== Homo sapiens Galectin-3-binding protein (LGALS3BP) (entries 1 to 274 of 1370) ==

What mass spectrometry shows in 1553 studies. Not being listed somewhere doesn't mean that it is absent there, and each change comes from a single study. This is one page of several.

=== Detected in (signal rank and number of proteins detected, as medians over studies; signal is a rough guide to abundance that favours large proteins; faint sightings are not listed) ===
- choroid plexus organoids: #38 of 6300 (1 study)
- retinal pigment epithelium: #62 of 7100 (1 study)
- municipal wastewater influent (microbial community with Homo sapiens): #92 of 9000 (1 study)
- feces: #24 of 610 (1 study)
- semen: #36 of 1300 (2 studies, 16 to 55)
- jejunal enteroids: #89 of 6700 (1 study)
- patient-derived tumoroids: #90 of 6600 (1 study)
- pancreatic cancer cell lines: #72 of 3500 (1 study)
- bronchoalveolar lavage fluid: #54 of 1800 (5 studies, 21 to 130)
- urine: #38 of 700 (16 studies, middle half 32 to 69)
- seminal plasma: #32 of 460 (2 studies, 21 to 42)
- skin tumor: #120 of 6500 (1 study)
- breast milk: #35 of 460 (1 study)
- KM12C cells: #140 of 6800 (1 study)
- tear fluid: #82 of 2100 (8 studies, middle half 64 to 130)
- tear fluid and conjunctival cells: #62 of 1100 (1 study)
- H441 cells: #180 of 7600 (3 studies, 140 to 200)
- nasal secretions: #77 of 1400 (1 study)
- 3D intestinal model: #76 of 1100 (1 study)
- intestinal epithelial cell monolayers: #180 of 5500 (1 study)
- TT cells: #220 of 8100 (1 study)
- SU.86.86 cells: #240 of 7900 (1 study)
- thoracic aorta: #220 of 6800 (1 study)
- cerebrospinal fluid: #71 of 680 (34 studies, middle half 59 to 100)
- ocular surface: #110 of 1600 (1 study)
- intestinal organoid monolayers (Homo sapiens with microbial community): #230 of 6300 (1 study)
- iPSC-derived retinal pigment epithelium: #250 of 7600 (1 study)
- intervertebral disc (Homo sapiens with Mycobacterium tuberculosis): #110 of 1400 (1 study)
- OVSAHO cells: #220 of 5000 (1 study)
- thyroid gland: #200 of 4000 (3 studies, 95 to 320)
- air-liquid interface bronchial epithelial cultures (Homo sapiens with Rhinovirus C): #140 of 1900 (1 study)
- 3D intestinal model (Homo sapiens with Entamoeba histolytica): #120 of 1200 (1 study)
- carotid atherosclerotic plaque: #180 of 3000 (2 studies, 180 to 190)
- NCI-H292 cells: #150 of 2000 (1 study)
- thyroid: #150 of 1900 (3 studies, 120 to 160)
- sweat: #110 of 920 (2 studies, 100 to 110)
- stool microbiome (microbial community with Homo sapiens): #96 of 720 (1 study)
- amniotic fluid cells: #150 of 1800 (3 studies, 120 to 940)
- enteroids: #290 of 6300 (1 study)
- sputum: #110 of 960 (5 studies, 42 to 130)
- inner limiting membrane: #94 of 670 (1 study)
- carotid artery: #130 of 1200 (2 studies, 120 to 130)
- LS180 cells: #380 of 11000 (1 study)
- uterine fluid: #180 of 2400 (1 study)
- pancreatic tumor: #270 of 5100 (4 studies, 250 to 540)
- pancreatic neuroendocrine neoplasm: #320 of 7000 (1 study)
- cortex-derived Silk-Ovarioids: #92 of 580 (1 study)
- amnion: #180 of 2100 (1 study)
- ovarian tumor: #330 of 7300 (3 studies, 230 to 360)
- KM12SM cells: #320 of 6700 (1 study)
- intervertebral disc: #150 of 1400 (1 study)
- saliva (microbial community with Homo sapiens): #140 of 1100 (1 study)
- HT-29 cells: #360 of 7100 (6 studies, 120 to 1500)
- feces (microbial community with Homo sapiens): #68 of 260 (5 studies, 25 to 170)
- iPSC-derived astrocytes: #360 of 6800 (4 studies, 260 to 920)
- left ventricle myocardium: #220 of 2700 (3 studies, 100 to 420)
- lung adenocarcinoma cells: #330 of 5600 (3 studies, 210 to 480)
- OE19 cells: #250 of 3200 (1 study)
- liver metastasis: #380 of 7000 (1 study)
- medulla-derived Silk-Ovarioids: #110 of 580 (1 study)
- KURAMOCHI cells: #320 of 5100 (1 study)
- aqueous humor: #120 of 740 (6 studies, 93 to 160)
- breast tumor: #270 of 3200 (9 studies, middle half 220 to 400)
- stool: #91 of 370 (1 study)
- LS1034 cells: #420 of 7900 (1 study)
- metastatic pancreatic ductal adenocarcinoma tumor: #400 of 7000 (1 study)
- NIH:OVCAR-3 cells: #330 of 4900 (1 study)
- pancreatic ductal adenocarcinoma xenograft (Homo sapiens with Mus musculus): #250 of 2800 (1 study)
- bile duct: #320 of 4600 (1 study)
- ovarian carcinoma: #320 of 4400 (1 study)
- HPAF-II cells: #250 of 2700 (3 studies, 240 to 330)
- mammary xenograft tumor (Homo sapiens with Mus musculus): #440 of 8100 (1 study)
- ABC-1 cells: #280 of 3300 (1 study)
- DKFZ-BT66 cells: #370 of 5700 (1 study)
- Capan-2 cells: #240 of 2400 (3 studies, 180 to 440)
- H4 cells: #360 of 5100 (1 study)
- gastric cancer cell lines: #430 of 7500 (1 study)
- mural thrombus: #210 of 1700 (1 study)
- stem cell-derived islets: #340 of 4700 (1 study)
- saliva: #120 of 530 (16 studies, middle half 92 to 140)
- upper respiratory tract swabs (Homo sapiens with Severe acute respiratory syndrome coronavirus 2): #180 of 1200 (1 study)
- follicular fluid: #120 of 590 (2 studies, 120 to 130)
- colon goblet cells: #420 of 6800 (1 study)
- pancreatic tumor epithelium: #290 of 3200 (1 study)
- decidua: #230 of 1900 (1 study)
- nasal epithelium ALI culture (Homo sapiens with Severe acute respiratory syndrome coronavirus 2): #340 of 4300 (1 study)
- colon organoids: #310 of 3300 (3 studies, 99 to 400)
- Calu-3 cells: #460 of 7400 (2 studies, 360 to 550)
- N/TERT-1 keratinocytes: #440 of 6900 (1 study)
- colorectal cancer organoids: #360 of 4600 (4 studies, 110 to 410)
- pericytes (Homo sapiens with Severe acute respiratory syndrome coronavirus 2): #430 of 6500 (1 study)
- infrarenal aorta: #260 of 2300 (1 study)
- 3D bone model: #310 of 3300 (1 study)
- gut microbiome (microbial community with Homo sapiens): #160 of 790 (1 study)
- nasal epithelium ALI culture: #370 of 4300 (1 study)
- EGI-1 cells: #430 of 5800 (1 study)
- pericytes (Homo sapiens with Human immunodeficiency virus 1 with Severe acute respiratory syndrome coronavirus 2): #460 of 6500 (1 study)
- astrocytes (Homo sapiens with Human immunodeficiency virus 1 with Severe acute respiratory syndrome coronavirus 2): #430 of 5600 (1 study)
- epiretinal membrane: #200 of 1200 (1 study)
- EBC-1 cells: #410 of 5000 (2 studies, 280 to 550)
- DKFZ-BT40 cells: #440 of 5600 (1 study)
- lung tumor: #400 of 4700 (5 studies, 240 to 570)
- SCC13 cells: #390 of 4400 (1 study)
- T-ALL cells: #510 of 7500 (1 study)
- prostate: #300 of 2500 (5 studies, 96 to 600)
- metastatic tumor: #270 of 2100 (1 study)
- cord blood plasma: #73 of 150 (1 study)
- endometrium: #380 of 4000 (1 study)
- pancreatic stroma: #270 of 2000 (1 study)
- KM12 cells: #450 of 5500 (2 studies, 400 to 490)
- ReN-derived astrocytes: #300 of 2300 (1 study)
- SW620 cells: #440 of 5000 (6 studies, 240 to 820)
- PEO1 cells: #490 of 6300 (1 study)
- adrenal gland: #500 of 6300 (3 studies, 310 to 740)
- Ewing sarcoma cells: #540 of 7300 (1 study)
- myocardium: #340 of 2800 (1 study)
- pancreatic islets: #430 of 4700 (3 studies, 160 to 1200)
- CD4+ T cells: #560 of 7700 (2 studies, 470 to 640)
- astrocytes (Homo sapiens with Severe acute respiratory syndrome coronavirus 2): #480 of 5600 (1 study)
- bronchoalveolar lavage fluid (Homo sapiens with Severe acute respiratory syndrome coronavirus 2): #170 of 720 (1 study)
- pericytes: #520 of 6500 (1 study)
- CHP-212 cells: #280 of 1900 (1 study)
- HBLAK cells: #320 of 2400 (1 study)
- CD8+ CAR-T cells: #520 of 6400 (1 study)
- craniopharyngioma: #400 of 3600 (1 study)
- glomerulus: #290 of 1800 (5 studies, 260 to 540)
- mitral valve: #290 of 1900 (2 studies, 270 to 310)
- dermal interstitial fluid: #240 of 1300 (1 study)
- lymph node perfusate: #260 of 1500 (1 study)
- alveolar type 2 epithelial cells: #350 of 2600 (1 study)
- colorectal tumor: #440 of 4000 (5 studies, 330 to 950)
- tumor: #550 of 6200 (1 study)
- SW1990 cells: #590 of 7000 (1 study)
- bile: #320 of 2000 (2 studies, 300 to 330)
- breast: #340 of 2300 (6 studies, 140 to 590)
- CaOV3 cells: #500 of 5000 (1 study)
- RERF-LC-KJ cells: #410 of 3300 (1 study)
- HPAC cells: #350 of 2400 (3 studies, 310 to 470)
- MKL-1 cells (Homo sapiens with Merkel cell polyomavirus): #450 of 3900 (1 study)
- C3A cells: #420 of 3400 (1 study)
- SNU-387 cells: #580 of 6300 (2 studies, 31 to 1100)
- oral squamous cell carcinoma tissue: #300 of 1700 (1 study)
- SK-BR-3 cells: #550 of 5600 (3 studies, 160 to 1500)
- MDA-MB-435 cells: #340 of 2000 (1 study)
- surgical drain fluid: #310 of 1700 (1 study)
- heart left ventricle: #420 of 3100 (5 studies, 250 to 740)
- pancreatic β-like cell spheroids: #360 of 2400 (1 study)
- LS174T cells: #510 of 4700 (2 studies, 480 to 550)
- head and neck squamous cell carcinoma tumor: #720 of 9200 (1 study)
- brainstem: #480 of 4000 (1 study)
- differentiated neural progenitor cells: #580 of 5900 (1 study)
- AsPC-1 cells: #480 of 4000 (3 studies, 470 to 1100)
- SK-HEP-1 cells: #460 of 3600 (1 study)
- CHME3 cells: #460 of 3800 (1 study)
- left ventricle: #540 of 5000 (5 studies, 460 to 1100)
- femoral artery: #470 of 3600 (1 study)
- blood serum: #150 of 360 (27 studies, middle half 120 to 160)
- meningioma: #360 of 2100 (1 study)
- paraganglioma: #460 of 3500 (1 study)
- KYSE-270 cells: #710 of 8300 (1 study)
- organotypic epidermis: #650 of 6700 (1 study)
- melanoma: #680 of 7300 (3 studies, 660 to 760)
- MDA-MB-415 cells: #500 of 4000 (1 study)
- blood plasma (Homo sapiens with Severe acute respiratory syndrome coronavirus 2): #140 of 290 (1 study)
- blood plasma: #150 of 350 (61 studies, middle half 130 to 190)
- exhaled breath condensate: #140 of 270 (1 study)
- BT-20 cells: #640 of 6000 (2 studies, 610 to 660)
- trigeminal ganglion: #390 of 2300 (1 study)
- vitreous humor: #200 of 600 (4 studies, 120 to 260)
- drain fluid: #320 of 1500 (1 study)
- heart: #450 of 2800 (5 studies, 340 to 780)
- SW1710 cells: #430 of 2500 (1 study)
- melanoma tumor: #450 of 2700 (1 study)
- OVCAR-3 cells: #740 of 7300 (3 studies, 420 to 1200)
- SW1463 cells: #810 of 8600 (1 study)
- chorionic villi: #340 of 1500 (1 study)
- PSN1 cells: #830 of 8900 (1 study)
- BE(2)-C cells: #760 of 7400 (1 study)
- olfactory mucosa: #510 of 3300 (1 study)
- iPSC-derived cardioids: #600 of 4600 (1 study)
- HCT-15 cells: #680 of 5900 (2 studies, 330 to 1000)
- gingival crevicular fluid (Homo sapiens with microbial community): #440 of 2500 (1 study)
- BT12 cells: #430 of 2400 (1 study)
- stem cell-derived cardiomyocyte aggregates: #560 of 4000 (1 study)
- Merkel cell carcinoma xenograft tumor (Homo sapiens with Mus musculus): #930 of 11000 (1 study)
- myospheres: #440 of 2500 (1 study)
- Flp-In T-REx 293 cells: #820 of 8300 (1 study)
- JHOC-5 cells: #760 of 6900 (2 studies, 650 to 870)
- prostate cancer cells: #620 of 4500 (2 studies, 520 to 730)
- MDA-MB-468 cells: #690 of 5600 (5 studies, 500 to 1300)
- pancreatic tumor stroma: #410 of 1900 (1 study)
- arterial media: #240 of 670 (1 study)
- iPSC-derived astrocytes (Homo sapiens with JC polyomavirus): #820 of 7600 (1 study)
- skull: #610 of 4200 (2 studies, 310 to 910)
- glomeruli: #380 of 1600 (3 studies, 170 to 460)
- granulosa cells: #610 of 4000 (4 studies, 500 to 930)
- jejunal mucosa: #770 of 6400 (1 study)
- Panc 10.05 cells: #710 of 5500 (1 study)
- CD4+ CAR-T cells: #690 of 5100 (1 study)
- right ventricle myocardium: #500 of 2600 (1 study)
- cardiac fibroblasts: #610 of 3900 (1 study)
- U251 cells: #720 of 5400 (3 studies, 520 to 900)
- A431 cells: #770 of 6200 (4 studies, 430 to 1200)
- synovial fluid: #200 of 400 (2 studies)
- interventricular septum: #730 of 5400 (1 study)
- acute myeloid leukemia cells: #650 of 4300 (1 study)
- substantia nigra: #710 of 5000 (2 studies, 550 to 870)
- WM239A cells: #850 of 7200 (1 study)
- HSC-6 cells: #570 of 3200 (1 study)
- KM12L4a cells: #760 of 5600 (1 study)
- colon mucosa: #620 of 3700 (4 studies, 460 to 730)
- low-grade serous ovarian carcinoma cell lines: #750 of 5500 (1 study)
- Calu-3 cells (Homo sapiens with Severe acute respiratory syndrome coronavirus 2): #880 of 7400 (4 studies, 370 to 1700)
- cerebral organoids: #780 of 5700 (8 studies, middle half 380 to 1200)
- colon: #680 of 4300 (9 studies, middle half 640 to 830)
- ileum: #620 of 3500 (1 study)
- pancreatic ductal adenocarcinoma cells: #400 of 1400 (1 study)
- NUGC cells: #500 of 2200 (1 study)
- cerebellar white matter: #310 of 890 (1 study)
- NB4 cells: #650 of 3800 (1 study)
- MOLT-4 cells: #800 of 5600 (2 studies, 740 to 850)
- epidermis of skin equivalent: #650 of 3700 (1 study)
- KGN cells: #680 of 4100 (3 studies, 540 to 760)
- D283 Med cells: #1100 of 9600 (1 study)
- ARPE-19 cells: #880 of 6600 (2 studies, 840 to 920)
- UPMM2 cells: #590 of 3000 (1 study)
- pancreatic duct-like organoids: #780 of 5200 (2 studies, 720 to 850)
- HepAD38 cells: #730 of 4400 (1 study)
- Ewing sarcoma xenograft tumors (Homo sapiens with Mus musculus): #830 of 5600 (1 study)
- A-498 cells: #820 of 5300 (2 studies, 690 to 940)
- left atrium: #810 of 5300 (1 study)
- gastric tumor tissue: #430 of 1500 (1 study)
- cholangiocytes: #980 of 7500 (1 study)
- GP2d cells: #890 of 6200 (1 study)
- rectal cancer: #720 of 4000 (1 study)
- low-grade serous ovarian cancer cells: #670 of 3400 (1 study)
- MKN cells: #540 of 2200 (1 study)
- SW48 cells: #670 of 3400 (1 study)
- oral squamous cell carcinoma: #780 of 4600 (1 study)
- thrombus: #560 of 2300 (1 study)
- VCaP cells: #920 of 6300 (2 studies, 900 to 940)
- MSTO-211H spheroids: #220 of 360 (1 study)
- HPNE cells: #820 of 4900 (1 study)
- cultured adipocytes: #900 of 6000 (1 study)
- right atrial appendage: #740 of 3900 (1 study)
- COR-L24 cells: #1100 of 8500 (1 study)
- prostate cancer organoids: #1000 of 7100 (1 study)
- Hep3B2.1-7 cells: #960 of 6600 (1 study)
- UPMD2 cells: #670 of 3200 (1 study)
- hepatic stellate cells: #960 of 6400 (1 study)
- HepG2 cells: #920 of 5800 (21 studies, middle half 680 to 1300)
- U-87 MG cells: #870 of 5200 (4 studies, 780 to 2500)
- lung alveoli: #500 of 1700 (1 study)
- ALL-SIL cells: #700 of 3300 (1 study)
- wound fluid: #330 of 750 (1 study)
- MUTZ-3 cells: #780 of 4200 (1 study)
- OKF6/TERT1 cells: #780 of 4100 (1 study)
- cervix: #260 of 460 (1 study)
- urinary bladder: #680 of 3100 (2 studies, 280 to 1100)
- SK-MEL-28 cells: #1000 of 7000 (2 studies, 830 to 1200)
- exocrine pancreas parenchyma: #610 of 2500 (1 study)
- OV231 cells: #1000 of 7200 (1 study)
- hepatocyte-like cells: #710 of 3300 (1 study)
- H460 cells: #680 of 3000 (1 study)
- high-grade glioma: #730 of 3500 (2 studies, 410 to 1000)
- aortic valve: #760 of 3800 (1 study)
- OE33 cells: #840 of 4600 (2 studies, 820 to 850)
- PL45 cells: #620 of 2500 (1 study)
- H226 cells: #700 of 3100 (1 study)
- lung: #710 of 3200 (10 studies, middle half 500 to 1100)
- SK-N-SH cells: #720 of 3300 (1 study)
- gingival epithelial cells: #420 of 1100 (1 study)
- MCF7-TR cells: #700 of 3100 (1 study)
- H292 cells: #520 of 1700 (1 study)